Title: Pentose

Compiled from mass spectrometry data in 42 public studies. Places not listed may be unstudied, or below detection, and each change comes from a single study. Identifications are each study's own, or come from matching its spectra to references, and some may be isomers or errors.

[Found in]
- blood plasma (Homo sapiens) | 4 studies
- blood serum (Canis lupus familiaris) | 2 studies
- blood serum (Homo sapiens) | 2 studies
- liver (Mus musculus) | 2 studies
- whole animal (Aphaenogaster picea) | 1 study
- inflorescence (Arabidopsis thaliana) | 1 study
- leaf (Arabidopsis thaliana) | 1 study
- root (Arabidopsis thaliana) | 1 study
- uterine fluid (Bos taurus) | 1 study
- protonema (Ceratodon purpureus) | 1 study
- root (Cynodon transvaalensis with Belonolaimus longicaudatus) | 1 study
- larva (Danio rerio) | 1 study
- cultured cells (Escherichia coli) | 1 study
- AML cell lines (Homo sapiens) | 1 study
- HT-29 cells (Homo sapiens) | 1 study
- breast milk (Homo sapiens) | 1 study
- feces (Homo sapiens) | 1 study
- HOG cells (Homo sapiens) | 1 study
- U2OS cells (Homo sapiens) | 1 study
- neutrophils (Homo sapiens) | 1 study
- cerebrospinal fluid (Homo sapiens) | 1 study
- cortical organoids (Homo sapiens) | 1 study
- red blood cells (Homo sapiens) | 1 study
- red blood cells (Homo sapiens with Babesia divergens) | 1 study
- MDS-L cells (Homo sapiens) | 1 study
- leaf (Lactuca sativa) | 1 study
- CD8 T cells (Mus musculus) | 1 study
- cecal contents (Mus musculus with Citrobacter portucalensis) | 1 study
- feces (Mus musculus with Citrobacter portucalensis) | 1 study
- urine (Mus musculus with Citrobacter portucalensis) | 1 study
- hypothalamus neurons (Mus musculus) | 1 study
- heart (Mus musculus) | 1 study
- kidney (Mus musculus) | 1 study
- spleen (Mus musculus) | 1 study
- white adipose tissue (Mus musculus) | 1 study
- hippocampus (Mus musculus) | 1 study
- bone marrow-derived macrophages (Mus musculus) | 1 study
- hippocampus (Rattus norvegicus) | 1 study
- hypothalamus (Rattus norvegicus) | 1 study
- brain (Rattus norvegicus) | 1 study
- urine (Rattus norvegicus) | 1 study
- cerebrospinal fluid (Rattus norvegicus) | 1 study
- cultured cells (Salmonella enterica) | 1 study
- adult female worms (Schistosoma mansoni) | 1 study
- fruit (Solanum lycopersicum) | 1 study
- blood plasma (Sorex araneus) | 1 study
- flag leaf (Triticum aestivum) | 1 study
- endosperm (Zea mays) | 1 study
- stromatolite mat (microbial community) | 1 study

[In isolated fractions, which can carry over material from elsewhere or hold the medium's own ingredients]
- cultured cells, ethyl acetate extract of culture broth (Escherichia coli) | 1 study
- breast milk, fat fraction (Homo sapiens) | 1 study
- breast milk, skim fraction (Homo sapiens) | 1 study
- erythrocyte culture medium, culture medium (Homo sapiens) | 1 study
- erythrocyte culture medium, culture medium (Homo sapiens with Babesia divergens) | 1 study

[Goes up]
- plasma from adult humans; septic shock vs ambulatory controls: 3.3x (n=19)
- plasma from adult humans; bacteremia without sepsis vs ambulatory controls: 2.7x (n=18)
- serum of pet dogs; diabetic vs healthy, both fasted: 1.5x (n=9)
- flag leaves of stay-green bread wheat genotype; high temperature vs control temperature, 10 days: 1.8x (n=6)
- human HOG oligodendroglioma cells expressing empty vector; BAY 2402234 vs DMSO, in empty-vector cells: 1.6x (n=8)
- human HOG oligodendroglioma cells expressing IDH1 R132H; BAY 2402234 vs DMSO, in IDH1 R132H cells: 1.7x (n=8)

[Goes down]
- cecal contents of adult male Swiss Webster mice; conventional microbiota vs germ-free: 6.1x (n=3)
- culture supernatant of human A+ erythrocyte cultures; Babesia divergens infection vs uninfected: 26x (n=5)
- feces of adult male Swiss Webster mice; conventional microbiota vs germ-free: 11x (n=3)
- kidney of adult mice; cecal ligation and puncture sepsis (24 h) vs sham, both given 12C-serine: 1.8x (n=4)
- whole 7-day-old zebrafish larvae; ndufs2-/- vs wild type: 3.2x (n=3)
- human A+ erythrocyte cultures (pellets); Babesia divergens infection vs uninfected: 5.8x (n=3)